**PF3D7_0305300 Transporter, putative in Plasmodium falciparum [O97238]**

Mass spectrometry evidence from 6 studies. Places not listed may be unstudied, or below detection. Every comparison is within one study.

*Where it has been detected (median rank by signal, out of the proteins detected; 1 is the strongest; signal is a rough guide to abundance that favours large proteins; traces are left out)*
- gametocytes: #730 of 4300 (1 study)
- stage V gametocytes: #570 of 2300 (1 study)
- cultured cells: #930 of 3800 (2 studies, 830 to 1000)
- asexual blood stage (Plasmodium falciparum with Homo sapiens): #1500 of 5900 (1 study)
- cultured cells (Plasmodium falciparum with Homo sapiens): #1700 of 2500 (1 study)

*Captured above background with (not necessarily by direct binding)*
- PfSAMS-GFP-BirA pull-down vs wild-type NF54 control pull-down [streptavidin pull-downs from schizont-stage Plasmodium falciparum NF54 parasites cultured in human erythrocytes]: quantified only in PfSAMS BioID (n=3)